== Exosomes versus parental cells: activated mouse CD4+ T-cell blasts (1 to 235 of 2122) ==

Splenic CD4+ T cells from C57BL/6 mice were activated with anti-CD3/CD28 for six days to make T-cell blasts. Exosomes were then collected from the supernatants of the stimulated blasts by differential and ultracentrifugation and compared with whole lysates of the same cells. Exosomes are small vesicles of endosomal origin, so they are expected to carry membrane and sorting machinery rather than nuclear or mitochondrial content.

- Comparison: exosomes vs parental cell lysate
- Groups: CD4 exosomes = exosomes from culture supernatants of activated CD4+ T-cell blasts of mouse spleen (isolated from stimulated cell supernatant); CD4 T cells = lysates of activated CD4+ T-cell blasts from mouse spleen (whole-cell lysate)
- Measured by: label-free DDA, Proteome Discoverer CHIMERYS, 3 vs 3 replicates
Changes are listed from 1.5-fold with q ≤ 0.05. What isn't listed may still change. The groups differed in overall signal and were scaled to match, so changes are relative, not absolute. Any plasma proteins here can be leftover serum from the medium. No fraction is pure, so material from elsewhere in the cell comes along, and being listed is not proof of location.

Of 3080 proteins tested, 1153 were higher and 969 lower in “CD4 exosomes” than in “CD4 T cells”.

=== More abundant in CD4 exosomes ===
Symbol	Description	Fold change	q
Sdcbp	Syntenin-1	2100x	8e-06
Sbf1	Myotubularin-related protein 5	1800x	4e-06
Cd82	CD82 antigen	990x	2e-06
Kdm5a	Lysine-specific demethylase 5A	820x	8e-06
Itch	E3 ubiquitin-protein ligase Itchy	590x	2e-06
Stx11	Syntaxin-11	580x	0.0002
Cdca2	Cell division cycle-associated protein 2	470x	0.0002
Isoc1	Isochorismatase domain-containing protein 1	350x	8e-06
Sema4a	Semaphorin-4A	350x	0.0002
Cd53	Leukocyte surface antigen CD53	340x	3e-06
Cd247	T-cell surface glycoprotein CD3 zeta chain	330x	7e-05
Thoc1	THO complex subunit 1	290x	3e-06
Plscr1	Phospholipid scramblase 1	280x	2e-06
Tnfrsf18	Tumor necrosis factor receptor superfamily member 18	260x	3e-05
Trmt11	tRNA (guanine(10)-N(2))-methyltransferase TRMT11	260x	7e-06
Igsf8	Immunoglobulin superfamily member 8	250x	5e-06
Nufip1	FMR1-interacting protein NUFIP1	240x	6e-05
Hbs1l	HBS1-like protein	230x	2e-05
Tsg101	Tumor susceptibility gene 101 protein	220x	8e-06
Niban1	Protein Niban 1	220x	3e-06
Spn	Leukosialin	200x	4e-06
Cd226	CD226 antigen	190x	7e-05
Cd37	Leukocyte antigen CD37	190x	4e-06
Smyd2	N-lysine methyltransferase SMYD2	190x	3e-06
Il2ra	Interleukin-2 receptor subunit alpha	190x	3e-06
Cd28	T-cell-specific surface glycoprotein CD28	180x	0.001
Chmp2a	Charged multivesicular body protein 2a	180x	9e-05
Sit1	Signaling threshold-regulating transmembrane adapter 1	180x	2e-05
Selplg	P-selectin glycoprotein ligand 1	180x	4e-05
Fkbp8	Peptidyl-prolyl cis-trans isomerase FKBP8	170x	8e-05
Slamf6	SLAM family member 6	170x	2e-05
Stxbp2	Syntaxin-binding protein 2	160x	6e-05
Bst2	Bone marrow stromal antigen 2	150x	4e-06
Cr1l	Complement component receptor 1-like protein	140x	6e-06
Sqstm1	Sequestosome-1	130x	0.0001
Icos	Inducible T-cell costimulator	130x	1e-05
Mrps25	Small ribosomal subunit protein mS25	130x	3e-05
Plp2	Proteolipid protein 2	130x	6e-05
Clic4	Chloride intracellular channel protein 4	130x	9e-06
Pecam1	Platelet endothelial cell adhesion molecule	120x	6e-05
Cab39	Calcium-binding protein 39	120x	3e-06
Ptpra	Receptor-type tyrosine-protein phosphatase alpha	120x	0.0009
Itgb3	Integrin beta-3	110x	8e-06
Icam1	Intercellular adhesion molecule 1	110x	2e-05
Itga6	Integrin alpha-6	110x	0.0001
Glipr2	Golgi-associated plant pathogenesis-related protein 1	110x	6e-06
Treml2	Trem-like transcript 2 protein	110x	3e-05
Gzma	Granzyme A	110x	1e-05
Slc7a5	Large neutral amino acids transporter small subunit 1	100x	3e-06
Tnfaip3	Tumor necrosis factor alpha-induced protein 3	100x	1e-05
Sec24a	Protein transport protein Sec24A	100x	1e-05
Ubash3a	Ubiquitin-associated and SH3 domain-containing protein A	100x	2e-06
Golga7	Golgin subfamily A member 7	99x	5e-05
Clec2d	C-type lectin domain family 2 member D	98x	6e-05
Arrdc1	Arrestin domain-containing protein 1	97x	5e-06
Cd2	T-cell surface antigen CD2	96x	5e-06
Ccr7	C-C chemokine receptor type 7	95x	8e-06
Atp2b4	Plasma membrane calcium-transporting ATPase 4	94x	6e-05
Slc16a1	Monocarboxylate transporter 1	94x	4e-06
Stxbp3	Syntaxin-binding protein 3	93x	0.0002
Rap2b	Ras-related protein Rap-2b	93x	7e-05
Cd244	Natural killer cell receptor 2B4	93x	0.0002
Slamf7	SLAM family member 7	93x	0.001
Stx4	Syntaxin-4	92x	6e-06
Chmp1b1	Charged multivesicular body protein 1B1	91x	2e-05
Chmp4b	Charged multivesicular body protein 4b	90x	3e-05
Cd3d	T-cell surface glycoprotein CD3 delta chain	90x	7e-06
Ube2v1	Ubiquitin-conjugating enzyme E2 variant 1	88x	0.0001
Polr2e	DNA-directed RNA polymerases I, II, and III subunit RPABC1	88x	9e-05
Ly75	Lymphocyte antigen 75	88x	3e-05
Os9	Protein OS-9	87x	8e-05
Brd9	Bromodomain-containing protein 9	86x	6e-05
Dicer1	Endoribonuclease Dicer	86x	0.0002
Slc16a3	Monocarboxylate transporter 4	85x	3e-06
Snap23	Synaptosomal-associated protein 23	85x	2e-05
Ist1	IST1 homolog	84x	2e-05
Slc38a1	Sodium-coupled neutral amino acid symporter 1	84x	1e-05
Cd40lg	CD40 ligand	84x	4e-06

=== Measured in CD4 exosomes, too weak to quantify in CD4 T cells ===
Gene	Protein name	Replicates detected
Tmod2	Tropomodulin-2	3/3
Ms4a6b	Membrane-spanning 4-domains subfamily A member 6B	3/3
Tspan4	Tetraspanin-4	3/3
Ppp1r16b	Protein phosphatase 1 regulatory inhibitor subunit 16B	3/3
Yipf3	Protein YIPF3	3/3
Aqp9	Aquaporin-9	3/3
Rp2	Protein XRP2	3/3
Dapk3	Death-associated protein kinase 3	3/3
Slc52a2	Solute carrier family 52, riboflavin transporter, member 2	3/3
Chmp1b2	Charged multivesicular body protein 1B2	3/3
Sell	L-selectin	3/3
Rhbdf2	Inactive rhomboid protein 2	3/3
Ccdc50	Coiled-coil domain-containing protein 50	3/3
Depdc1b	DEP domain-containing protein 1B	3/3
Ubl3	Ubiquitin-like protein 3	3/3
Naa35	N-alpha-acetyltransferase 35, NatC auxiliary subunit	3/3
Spata13	Spermatogenesis-associated protein 13	3/3
Lrrfip2	Leucine-rich repeat flightless-interacting protein 2	3/3
Uevld	Ubiquitin-conjugating enzyme E2 variant 3	3/3
Fcer1g	High affinity immunoglobulin epsilon receptor subunit gamma	3/3
Afdn	Afadin	3/3
Serpinf1	Pigment epithelium-derived factor	3/3
Slc7a6	Y+L amino acid transporter 2	3/3
Slco4a1	Solute carrier organic anion transporter family member 4A1	3/3
Yes1	Tyrosine-protein kinase Yes	3/3
P2ry14	P2Y purinoceptor 14	3/3
Tmem106b	Transmembrane protein 106B	3/3
Tspan5	Tetraspanin-5	3/3
Rgs19	Regulator of G-protein signaling 19	3/3
Plxna1	Plexin-A1	3/3
Gpm6b	Neuronal membrane glycoprotein M6-b	3/3
Gsta1	Glutathione S-transferase A1	3/3
Tspan13	Tetraspanin-13	3/3
Slc6a9	Sodium- and chloride-dependent glycine transporter 1	3/3
Fxyd5	FXYD domain-containing ion transport regulator 5	3/3
Adam9	Disintegrin and metalloproteinase domain-containing protein 9	3/3
Fgl2	Fibroleukin	3/3
Sppl2a	Signal peptide peptidase-like 2A	3/3
Acvrl1	Activin receptor type-1-like	3/3
Crlf2	Cytokine receptor-like factor 2	3/3
P01735	T-cell receptor beta chain V region 86T1	3/3
Ptprs	Receptor-type tyrosine-protein phosphatase S	3/3
Cux1	Protein CASP	3/3
Tyro3	Tyrosine-protein kinase receptor TYRO3	3/3
Atp8b2	Phospholipid-transporting ATPase ID	3/3
Lnx2	Ligand of Numb protein X 2	3/3
Fignl1	Fidgetin-like protein 1	3/3
Map2k5	Dual specificity mitogen-activated protein kinase kinase 5	3/3
Pard6b	Partitioning defective 6 homolog beta	3/3
Nf2	Merlin	3/3
Cpb2	Carboxypeptidase B2	3/3
Cdan1	Codanin-1	3/3
Qsox1	Sulfhydryl oxidase 1	3/3
Mocs1	Molybdenum cofactor biosynthesis protein 1	3/3
Lair1	Leukocyte-associated immunoglobulin-like receptor 1	3/3
Spast	Spastin	3/3
Serinc5	Serine incorporator 5	3/3
Thbs4	Thrombospondin-4	3/3
Sys1	Protein SYS1 homolog	3/3
Laptm5	Lysosomal-associated transmembrane protein 5	3/3
Il12rb1	Interleukin-12 receptor subunit beta-1	3/3
Extl3	Exostosin-like 3	3/3
Slirp	SRA stem-loop-interacting RNA-binding protein, mitochondrial	3/3
Fbln1	Fibulin-1	3/3
Cd1d1	Antigen-presenting glycoprotein CD1d1	3/3
Rint1	RAD50-interacting protein 1	3/3
Znrf2	E3 ubiquitin-protein ligase ZNRF2	3/3
Ctla4	Cytotoxic T-lymphocyte protein 4	3/3
Stxbp1	Syntaxin-binding protein 1	3/3
Tnfrsf1b	Tumor necrosis factor receptor superfamily member 1B	3/3
Pip5k1c	Phosphatidylinositol 4-phosphate 5-kinase type-1 gamma	3/3
Prnp	Major prion protein	3/3
Hic2	Hypermethylated in cancer 2 protein	3/3
Traf3	TNF receptor-associated factor 3	3/3
Igsf3	Immunoglobulin superfamily member 3	3/3
Epn1	Epsin-1	3/3
F3	Tissue factor	3/3
Tmem9b	Transmembrane protein 9B	3/3
Slc16a10	Monocarboxylate transporter 10	3/3

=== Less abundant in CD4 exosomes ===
Symbol	Description	Fold change	q
Pdxk	Pyridoxal kinase	830x	8e-06
Nom1	Nucleolar MIF4G domain-containing protein 1	490x	0.0003
Dffa	DNA fragmentation factor subunit alpha	470x	0.0001
Nxf1	Nuclear RNA export factor 1	440x	2e-05
Prpf6	Pre-mRNA-processing factor 6	410x	1e-05
Nt5c	5'(3')-deoxyribonucleotidase, cytosolic type	390x	6e-05
Hadhb	Trifunctional enzyme subunit beta, mitochondrial	380x	5e-06
Tmpo	Lamina-associated polypeptide 2, isoforms alpha/zeta	340x	0.003
Nap1l4	Nucleosome assembly protein 1-like 4	320x	2e-05
Trmt112	Multifunctional methyltransferase subunit TRM112-like protein	270x	4e-05
U2af2	Splicing factor U2AF 65 kDa subunit	260x	5e-06
Snrpd3	Small nuclear ribonucleoprotein Sm D3	240x	1e-05
Mrps27	Small ribosomal subunit protein mS27	230x	0.0001
Anp32e	Acidic leucine-rich nuclear phosphoprotein 32 family member E	210x	7e-06
Rfc3	Replication factor C subunit 3	200x	3e-05
Ppp6r1	Serine/threonine-protein phosphatase 6 regulatory subunit 1	180x	0.009
Cmas	N-acylneuraminate cytidylyltransferase	180x	3e-05
Dlat	Dihydrolipoyllysine-residue acetyltransferase component of pyruvate dehydrogenase complex, mitochondrial	170x	1e-05
Gabpa	GA-binding protein alpha chain	170x	0.0005
Hnrnpdl	Heterogeneous nuclear ribonucleoprotein D-like	160x	3e-05
Nup54	Nuclear pore complex protein Nup54	150x	8e-05
Prkaca	cAMP-dependent protein kinase catalytic subunit alpha	140x	0.0003
Ap3d1	AP-3 complex subunit delta-1	130x	0.0002
Hdac1	Histone deacetylase 1	130x	8e-06
Eif6	Eukaryotic translation initiation factor 6	130x	3e-05
Rad21	Double-strand-break repair protein rad21 homolog	130x	9e-05
Usp4	Ubiquitin carboxyl-terminal hydrolase 4	130x	0.0001
Utp15	U3 small nucleolar RNA-associated protein 15 homolog	120x	4e-05
Ndufb5	NADH dehydrogenase [ubiquinone] 1 beta subcomplex subunit 5, mitochondrial	120x	4e-05
Cdc16	Cell division cycle protein 16 homolog	120x	6e-05
Atp5mf	ATP synthase F(0) complex subunit f, mitochondrial	120x	0.0002
Clic5	Chloride intracellular channel protein 5	120x	0.003
Ckb	Creatine kinase B-type	120x	0.0002
Letm1	Mitochondrial proton/calcium exchanger protein	110x	0.001
Rplp2	Large ribosomal subunit protein P2	110x	2e-05
Kpna4	Importin subunit alpha-3	110x	0.0002
Pcid2	PCI domain-containing protein 2	100x	0.004
Mdp1	Magnesium-dependent phosphatase 1	100x	0.01
Dhx29	ATP-dependent RNA helicase DHX29	93x	0.0005
Mtch2	Mitochondrial carrier homolog 2	92x	0.003
Ppme1	Protein phosphatase methylesterase 1	92x	0.0003
Nsd3	Histone-lysine N-methyltransferase NSD3	90x	4e-05
Pes1	Pescadillo homolog	90x	0.0003
Slc25a11	Mitochondrial 2-oxoglutarate/malate carrier protein	90x	5e-05
Usp39	Ubiquitin carboxyl-terminal hydrolase 39	89x	5e-05
Snrnp40	U5 small nuclear ribonucleoprotein 40 kDa protein	87x	0.0008
Timm50	Mitochondrial import inner membrane translocase subunit TIM50	84x	0.0002
Mre11	Double-strand break repair protein MRE11	81x	0.008
Ezh2	Histone-lysine N-methyltransferase EZH2	81x	0.0002
Ssu72	RNA polymerase II subunit A C-terminal domain phosphatase SSU72	81x	0.0001
Eif3m	Eukaryotic translation initiation factor 3 subunit M	81x	5e-05
Myg1	MYG1 exonuclease	79x	0.0007
Ncapg2	Condensin-2 complex subunit G2	77x	2e-05
Abcg2	Broad substrate specificity ATP-binding cassette transporter ABCG2	69x	7e-05
Nap1l1	Nucleosome assembly protein 1-like 1	65x	0.001
Rplp1	Large ribosomal subunit protein P1	65x	8e-06
Psma2	Proteasome subunit alpha type-2	64x	8e-06
Oat	Ornithine aminotransferase, mitochondrial	64x	8e-06
Ndufs7	NADH dehydrogenase [ubiquinone] iron-sulfur protein 7, mitochondrial	63x	0.0007
Sbno1	Protein strawberry notch homolog 1	62x	4e-05
Osbpl3	Oxysterol-binding protein-related protein 3	62x	0.0006
Pck2	Phosphoenolpyruvate carboxykinase [GTP], mitochondrial	60x	0.0003
Cox5b	Cytochrome c oxidase subunit 5B, mitochondrial	59x	2e-05
Ubap2l	Ubiquitin-associated protein 2-like	57x	9e-05
Skic2	Superkiller complex protein 2	56x	0.0002
Cherp	Calcium homeostasis endoplasmic reticulum protein	56x	0.0002
Raver1	Ribonucleoprotein PTB-binding 1	56x	0.0009
Emg1	Ribosomal RNA small subunit methyltransferase NEP1	55x	0.0001
Actc1	Actin, alpha cardiac muscle 1	53x	4e-06
Utp6	U3 small nucleolar RNA-associated protein 6 homolog	53x	0.005
Mbd2	Methyl-CpG-binding domain protein 2	50x	0.0003
Mms19	MMS19 nucleotide excision repair protein homolog	50x	0.0001
Ndufs2	NADH dehydrogenase [ubiquinone] iron-sulfur protein 2, mitochondrial	50x	7e-05
Msmo1	Methylsterol monooxygenase 1	50x	0.0004
Nudt16l1	Tudor-interacting repair regulator protein	47x	0.0001
Trip13	Pachytene checkpoint protein 2 homolog	46x	3e-05
Dld	Dihydrolipoyl dehydrogenase, mitochondrial	44x	5e-05
Pole	DNA polymerase epsilon catalytic subunit A	44x	0.0007

Classic exosome biogenesis and cargo proteins lead the exosome-enriched side, including syntenin-1, TSG101, CHMP2A, CHMP1B2 and the tetraspanins CD82, CD53, CD37 and TSPAN4, together with T-cell surface molecules such as the CD3 zeta chain, CD28, CD25 (Il2ra) and L-selectin. The proteins depleted from exosomes are largely nuclear (splicing, nucleolar and chromatin factors) or mitochondrial, as expected for vesicles that exclude these compartments.